# Protein content of adult zebrafish optic tectum with habenula (bottom-up, label-free) (1 to 239 of 718)

Optic tectum and habenula were dissected together from frozen brains of adult male zebrafish and pooled across five fish, because these structures are hard to separate cleanly. Proteins were digested and analysed by capillary zone electrophoresis–tandem mass spectrometry. The optic tectum is the main visual processing centre of the fish midbrain, and the habenula is a small dorsal forebrain nucleus.

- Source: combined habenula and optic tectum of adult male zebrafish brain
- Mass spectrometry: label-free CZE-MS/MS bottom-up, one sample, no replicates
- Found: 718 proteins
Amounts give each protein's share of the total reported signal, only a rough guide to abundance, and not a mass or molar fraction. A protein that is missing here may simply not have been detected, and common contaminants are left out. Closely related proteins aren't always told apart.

symbol	protein_id	protein	abundance (%)
epd	P17561	Ependymin	9.1
tuba1c	B8A518	Tubulin alpha chain	4
hbaa1	Q90487	Hemoglobin subunit alpha	3.3
actbb	Q7ZVF9	Actin, cytoplasmic 2	3
ckbb	Q8AY63	creatine kinase	2.9
ba2	Q90485	Hemoglobin subunit beta-2	2.8
ano9a	Q05AK8	Histone H2B	2.8
si:ch211-5k11.8	Q6ZM17	Alpha globin-like	2.7
mbpa	F8W3V8	Myelin basic protein	2.3
tubb4b	Q6P5M9	Tubulin beta chain	2.2
mpz	A0A2R8QN30	Myelin protein P0 isoform X1	1.3
s100b	Q6DGT8	Protein S100-B	1.2
tuba2	Q6P972	Tubulin alpha chain	1.1
atp1a1b	Q9DEU1	Sodium/potassium-transporting ATPase subunit alpha	1
cd59	E7F2M5	CD59 molecule (CD59 blood group)	1
gapdh-2	Q5MJ86	Glyceraldehyde-3-phosphate dehydrogenase 2	0.99
h2ax	Q7ZUY3	Histone H2AX	0.94
aldocb	Q8JH70	Fructose-bisphosphate aldolase C-B	0.94
atp5f1b	A8WGC6	ATP synthase subunit beta	0.93
tubb2b	A0A8M1N7Z8	Tubulin beta chain	0.91
tmsb4x	Q45QT2	Thymosin beta	0.88
calm1a	Q6PI52	Calmodulin	0.84
tubb4bl	Q08C80	Tubulin beta chain	0.81
nefma	F1QCR7	Neurofilament medium chain a	0.69
eno1a	Q6IQP5	phosphopyruvate hydratase	0.68
neff1	Q7SZP4	Neurofilament light polypeptide	0.67
atp1a3a	Q6P271	Sodium/potassium-transporting ATPase subunit alpha	0.65
atp5fa1	Q08BA1	ATP synthase subunit alpha	0.62
mdh2	Q7T334	Malate dehydrogenase	0.59
ywhaba	Q5PRD0	14-3-3 protein beta/alpha-A	0.59
fj33a08	Q6PE34	Tubulin beta chain	0.51
glula	Q7T2P7	Glutamine synthetase	0.51
pkma	A0A0R4IGP6	Pyruvate kinase	0.49
slc1a2b	D7RVR7	Amino acid transporter	0.47
ppiab	Q6PC53	Peptidyl-prolyl cis-trans isomerase	0.46
slc25a5	Q8JHI0	ADP/ATP translocase	0.46
gnb1	Q6PH57	Guanine nucleotide-binding protein G(I)/G(S)/G(T) subunit beta-1	0.43
gpm6ab	Q6DI17	Glycoprotein M6Ab	0.4
camk2b1	A0A8M9PXS6	calcium/calmodulin-dependent protein kinase	0.39
dhrs12la	Q6W2N6	Short chain dehydrogenase/reductase	0.39
sypa	B0S5B9	Synaptophysin	0.38
stxbp1a	Q4QRD0	Syntaxin-binding protein 1	0.37
mdh1aa	Q801E6	Malate dehydrogenase	0.35
ldhba	Q9PVK4	L-lactate dehydrogenase B-A chain	0.34
stx1b	Q9I9P6	Syntaxin-1B	0.34
camk2b	A0A8M9QLC5	calcium/calmodulin-dependent protein kinase	0.34
gpia	Q8QFU2	Glucose-6-phosphate isomerase	0.32
dpysl5a	Q52PJ7	Collapsin response mediator protein 5.1	0.3
idh2	Q7ZUP6	Isocitrate dehydrogenase	0.3
ckmt1	Q7ZUN7	creatine kinase	0.29
eno2	Q6GQM9	phosphopyruvate hydratase	0.29
vat1	Q8JFV8	Synaptic vesicle membrane protein VAT-1 homolog	0.28
atp1b4	E7F9R1	Sodium/potassium-transporting ATPase subunit beta	0.28
got2b	Q7ZWF5	Aspartate aminotransferase	0.28
tubb2	Q4VBI6	Tubulin beta chain	0.27
ywhag1	Q6PC29	14-3-3 protein gamma-1	0.27
rpl18a	Q7ZWJ4	Large ribosomal subunit protein eL20	0.26
cfl1	Q6TH32	Cofilin-1	0.26
cox4i1	Q6TNV0	Cytochrome c oxidase subunit 4	0.26
hbba2	Q6ZM12	Hemoglobin, beta adult 2	0.26
pgam1b	B8A4H6	Phosphoglycerate mutase	0.25
atp5pf	B8JM34	ATP synthase-coupling factor 6, mitochondrial	0.24
hspa8	Q90473	Heat shock cognate 71 kDa protein	0.24
cox6b1	Q6DH63	Cytochrome c oxidase subunit	0.24
sncgb	A0A8M9PWC8	Synuclein, gamma b (Breast cancer-specific protein 1) isoform X1	0.24
gpm6aa	Q8UUT4	DMbeta1	0.23
aco2	Q6PEI6	Aconitate hydratase, mitochondrial	0.23
ywhaqb	Q803M8	14-3-3 protein theta	0.23
cirbpa	Q566W6	Cold inducible RNA binding protein	0.23
dpysl2b	Q52PJ3	Collapsin response mediator protein 2	0.22
gdi1	A2AR68	Rab GDP dissociation inhibitor	0.21
inab	F1Q8F1	Internexin neuronal intermediate filament protein, alpha b	0.21
syn1	B0UXI4	Synapsin I	0.21
nsfa	B7ZV62	Vesicle-fusing ATPase	0.21
cox6c	Q6ZM23	Cytochrome c oxidase subunit 6C	0.21
pgk1	Q7ZV29	Phosphoglycerate kinase	0.2
tpi1b	Q90XG0	Triosephosphate isomerase B	0.2
stmn1b	Q568Q7	Stathmin	0.2
gnao1a	Q6PBP1	Guanine nucleotide binding protein (G protein), alpha activating activity polypeptide O	0.19
apoa1b	A0A0R4IKF0	Apolipoprotein A-I precursor	0.19
tubb1	E7FC32	Tubulin beta chain	0.19
atp1b2a	Q9DGL2	Sodium/potassium-transporting ATPase subunit beta	0.19
hmgn2	Q3B732	High mobility group nucleosomal-binding domain 2	0.19
vamp2	Q7SZZ5	Vesicle-associated membrane protein 2	0.19
atp1a3b	Q4KMK4	Sodium/potassium-transporting ATPase subunit alpha	0.18
fabp7a	Q9I8N9	Brain-type fatty acid-binding protein	0.18
gja1	O57474	Gap junction alpha-1 protein	0.18
cltcb	E9QBV1	Clathrin heavy chain	0.18
mt2/mt	Q7ZSY6	Metallothionein-2	0.18
ppiaa	Q6TNR5	Peptidyl-prolyl cis-trans isomerase	0.18
ywhae2	Q5CZQ1	Tyrosine 3-monooxygenase/tryptophan 5-monooxygenase activation protein, epsilon polypeptide 2	0.18
prdx2	Q6DGJ6	Peroxiredoxin-2	0.18
dpysl2a	A0A8M1RM42	Dihydropyrimidinase-related protein 2	0.18
atp1a1a.1	Q9DGL6	Sodium/potassium-transporting ATPase subunit alpha	0.18
atp5pd	Q6PC77	ATP synthase subunit d, mitochondrial	0.18
got1	Q7ZUW8	Aspartate aminotransferase	0.17
mt-co2	Q9MIY7	Cytochrome c oxidase subunit 2	0.17
snap25a	Q5TZ66	Synaptosomal-associated protein 25-A	0.17
stxbp6l	A0A8M1N6F3	Syntaxin-binding protein 6	0.17
atp6v1b2	Q8QHA6	Vacuolar proton pump subunit B	0.17
hpx	Q6PHG2	Hemopexin	0.17
pygmb	E7EXT3	Alpha-1,4 glucan phosphorylase	0.16
pdhb	Q7T368	Pyruvate dehydrogenase E1 component subunit beta	0.16
tuba1b	B8A516	Tubulin alpha chain	0.16
atp5mf	F6P873	ATP synthase subunit f, mitochondrial	0.16
nefla	A0A8M9PUK6	Neurofilament light polypeptide-like	0.16
ywhabl	Q6PC82	Tyrosine 3-monooxygenase/tryptophan 5-monooxygenase activation protein, beta polypeptide like	0.16
nptna	A4IGC1	Neuroplastin a	0.15
cyc	Q6IQM2	Cytochrome c	0.15
dpysl3	Q52PJ5	Dihydropyrimidinase-related protein 3	0.15
si:ch73-368j24.13	A4FVM2	Histone H2A	0.15
aldoaa	Q803Q7	Fructose-bisphosphate aldolase	0.15
capn2b	Q504F5	Calpain 2, (M/II) large subunit b	0.15
cox5ba	Q6IQU9	Cytochrome c oxidase subunit 5B, mitochondrial	0.14
eef1a1a	Q6P969	Elongation factor 1-alpha	0.14
uchl1	Q7ZTI4	Ubiquitin carboxyl-terminal hydrolase	0.14
stxbp1b	A2BGE0	Syntaxin-binding protein 1	0.14
ywhag2	E7F354	14-3-3 protein gamma-1	0.14
atp1b3b	Q9DGI4	Sodium/potassium-transporting ATPase subunit beta	0.14
hk1	Q7ZUM3	hexokinase	0.14
atp2b3b	A0A8M2B8Y9	Calcium-transporting ATPase	0.14
atp1b1b	Q9DEY4	Sodium/potassium-transporting ATPase subunit beta	0.14
hmgn6	E7FFT5	High mobility group nucleosome-binding domain 6	0.14
plp1b	Q8UUT3	DMalpha2b	0.14
apoa2	B3DFP9	Apolipoprotein A-II	0.14
marcksb	F6NXD5	Myristoylated alanine-rich protein kinase C substrate b	0.14
atp5if1b	Q1LYB6	ATPase inhibitor B, mitochondrial	0.13
sptan1	A3FG33	Alpha II-spectrin	0.13
basp1	Q1RM09	Brain acid soluble protein 1 homolog	0.13
slc25a3b	A0A2R8RYH8	Solute carrier family 25 member 3	0.13
ywhabb	Q7T356	14-3-3 protein beta/alpha-B	0.13
atp6v1aa	Q7SY46	H(+)-transporting two-sector ATPase	0.13
napba	Q502J1	Zgc:112161	0.13
gstp1.2	Q9DDU5	Glutathione S-transferase	0.13
aldoca	Q4KMC8	Fructose-bisphosphate aldolase C-A	0.13
dnm3b	A0A8M9PJ56	Dynamin-2	0.13
atp5po	Q6DRD1	ATP synthase subunit O, mitochondrial	0.12
lgals2a	Q6IQI2	Galectin	0.12
tfa	B8JL43	Serotransferrin	0.12
mgarpa	A0A0R4IRN7	Protein MGARP isoform 2	0.12
LOC570405	Q0D294	Histone H3-like	0.12
ywhae1	Q7ZW20	14-3-3 protein epsilon	0.12
LOC563082	A0A8M2BKM7	Complexin 2	0.12
uqcrc1	Q6PBH6	Cytochrome b-c1 complex subunit 1, mitochondrial	0.12
cs	Q7ZVY5	Citrate synthase, mitochondrial	0.12
cox5ab	A0A0R4IVC8	Cytochrome c oxidase subunit 5A, mitochondrial	0.12
atp6v1g1	Q6PBR5	V-type proton ATPase subunit G	0.12
clta	E7F1Q8	Clathrin light chain	0.12
tmsb2	A0A8M9QL22	Thymosin beta	0.11
myo5aa	A0A8M3AJS5	Unconventional myosin-Va isoform X3	0.11
slc1a3b	D7RVS0	Amino acid transporter	0.11
hsp90ab1	O57521	Heat shock protein HSP 90-beta	0.11
anp32a	Q7ZUP0	Acidic leucine-rich nuclear phosphoprotein 32 family member A	0.11
ywhah	Q7T3G2	14-3-3 protein eta	0.11
cox6a1	Q642I9	Cytochrome c oxidase subunit	0.11
got2a	Q7SYK7	Aspartate aminotransferase, mitochondrial	0.11
vdac3	A0A8M2BEA1	Voltage-dependent anion-selective channel protein 3 isoform X3	0.11
tpi1a	Q1MTI4	Triosephosphate isomerase A	0.11
si:ch211-114n24.6	E7F244	Tubulin alpha chain	0.1
vsnl1a	F6NI63	Si:dkey-30j22.11	0.1
sh3gl2a	Q803T6	Endophilin-A1	0.1
si:dkey-276j7.1	E7FD23	Si:dkey-276j7.1	0.1
zgc:162944	B0UYN4	Uncharacterized protein LOC569993	0.1
hspe1	F6NVJ1	10 kDa heat shock protein, mitochondrial isoform 2	0.1
tppp2	E7FA56	Tubulin polymerization-promoting protein family member 2	0.1
uqcrh	Q3B750	Cytochrome b-c1 complex subunit 6	0.1
cahz	Q92051	Carbonic anhydrase	0.099
dpysl4	A0A0R4IYX8	Dihydropyrimidinase-like 4	0.099
tagln3a	A2BEV4	Tagln3 protein	0.099
sv2a	E7F6Z2	Synaptic vesicle glycoprotein 2A	0.098
vdac2	Q8AWD0	Vdac2 protein	0.098
hint1	Q642J0	Histidine triad nucleotide-binding protein 1	0.098
snap91b	A0A286Y9N9	Clathrin coat assembly protein AP180 isoform X1	0.098
khdrbs1a	Q6NW56	KH domain containing, RNA binding, signal transduction associated 1	0.097
atp6v1e1b	Q8JHH4	V-type proton ATPase subunit E 1	0.097
dnajc5aa	Q6DGJ0	DnaJ (Hsp40) homolog, subfamily C, member 5aa	0.096
hmgb1a	Q6NX86	High mobility group box 1a	0.095
zgc:158660	A1L257	Sidoreflexin	0.095
rtn1b	A0A8M2B7D0	Reticulon	0.095
hspd1	Q803B0	60 kDa heat shock protein, mitochondrial	0.095
ndrg2	Q5PR98	Protein NDRG2	0.095
uqcrb	Q4VBV1	Cytochrome b-c1 complex subunit 7	0.094
fkbp1aa	Q6PBJ8	peptidylprolyl isomerase	0.094
pdha1a	Q6P948	Pyruvate dehydrogenase E1 component subunit alpha	0.094
marcksl1b	Q6NWH2	MARCKS-related protein 1-B	0.094
ywhaz	B8JLJ3	Tyrosine 3-monooxygenase/tryptophan 5-monooxygenase activation protein, zeta polypeptide	0.094
atp6v0d1	Q6PGV1	V-type proton ATPase subunit d 1	0.093
ptgr1.1	Q5PRB9	Prostaglandin reductase 1	0.092
gpm6ba	Q8UUT0	DMgamma1	0.092
slc25a6	B0S730	ADP/ATP translocase	0.091
cap1	Q6YBS2	Adenylyl cyclase-associated protein	0.09
gstr	Q1L907	Glutathione S-transferase rho	0.09
hnrnpa0b	Q6NYW8	Heterogeneous nuclear ribonucleoprotein A0	0.089
cox5aa	Q4VBU7	Cytochrome c oxidase subunit 5A, mitochondrial	0.089
ptmaa	Q6NV32	Prothymosin alpha-A	0.089
ldha	Q9PVK5	L-lactate dehydrogenase A chain	0.089
si:ch211-113g11.6	A0A8M2B505	Si:ch211-113g11.6 isoform X1	0.089
rtn3	A0A8M9PNQ3	Reticulon	0.089
glud1b	Q6P3L9	glutamate dehydrogenase	0.088
tpm3	Q803M1	Tropomyosin 3	0.088
atp6v1h	Q6PC35	V-type proton ATPase subunit H	0.088
gnb1b	Q803H5	Gnb1l protein	0.087
map1ab	X1WDB0	Microtubule-associated protein 1Ab	0.087
vim	Q9YHX5	Vimentin	0.087
prdx5	Q502C8	Peroxiredoxin-5	0.087
dynll1	Q6PBH4	Dynein light chain	0.087
vdac1	Q6NWC1	Vdac1 protein	0.086
ndrg3a	E7FEZ7	Ndrg family member 3a	0.085
cirbpb	A0A8M1N8U3	Cold-inducible RNA-binding protein isoform 1	0.085
ptmab	A5PLC8	Prothymosin alpha-B	0.085
neff2	B8A615	Intermediate filament protein-like	0.085
atp2b4	Q05AP2	ATPase plasma membrane Ca2+ transporting 4	0.085
si:ch211-251b21.1	B8JLR6	Glutamate receptor	0.084
ap2b1	Q6NYJ9	AP complex subunit beta	0.083
rab42a	Q6P977	RAB42, member RAS oncogene family a	0.082
ncam1a	B3DH85	NCAM	0.082
gfap	Q58EE9	Glial fibrillary acidic protein	0.082
nnt	Q6NYQ7	proton-translocating NAD(P)(+) transhydrogenase	0.081
sptbn1	A0A8M3BDW6	Spectrin beta chain	0.08
atp5f1e	F8W3H2	ATP synthase F1 subunit epsilon	0.08
si:dkeyp-77h1.4	A0A8M3AQD6	Si:dkeyp-77h1.4	0.08
pacsin1a	A0A2R9YJM4	Protein kinase C and casein kinase substrate in neurons 1a	0.079
acbd7	Q4V8S5	Acbd7 protein	0.079
si:ch211-286c4.6	E7F8K3	CD59 glycoprotein isoform X1	0.079
abat	I3IRW7	4-aminobutyrate aminotransferase, mitochondrial	0.079
gdi2	Q7ZVL9	Rab GDP dissociation inhibitor	0.078
sh3gl2b	A0A8M1NYJ7	SH3-domain GRB2-like 2-like	0.078
rhoac/rhoaa/rhoab/…	Q7T2E8	Rho-related GTP-binding protein RhoA-C	0.077
LOC100333482	H9GXN3	Tubulin polymerization-promoting protein	0.077
eno1b	Q6PC89	phosphopyruvate hydratase	0.076
camk2d2	Q6DGS3	Calcium/calmodulin-dependent protein kinase type II delta 2 chain	0.076
psap	B8JI17	Prosaposin isoform X1	0.076
TXN	Q7ZUI4	Thioredoxin	0.076
cox6b2	Q7SXM1	Cytochrome c oxidase subunit	0.075
sod1	O73872	Superoxide dismutase [Cu-Zn]	0.075
hnrnpaba	A0A8M2BHF1	Heterogeneous nuclear ribonucleoprotein A/B isoform X1	0.074
ap2a1	A0A8M3B121	AP-2 complex subunit alpha	0.074
fbxo2	B0BLX4	F-box only protein 2	0.073
slc6a1b	Q5U3E5	Transporter	0.072

Besides cytoskeletal and glycolytic proteins, ependymin leads the list, with S100-B and calmodulin in its upper part. Hemoglobin chains reflect residual blood, and serotransferrin appears further down.